# EOG090X08AZ EOG090X08AZ, Daphnia magna [A0A4Y7MKY4]

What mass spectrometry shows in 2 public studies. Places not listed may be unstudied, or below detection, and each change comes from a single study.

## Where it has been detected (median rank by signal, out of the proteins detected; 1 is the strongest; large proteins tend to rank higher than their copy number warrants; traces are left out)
* whole organism  #1600 of 2300 (1 study)
* gut  #2400 of 5000 (1 study)
* whole body  #2500 of 4400 (1 study)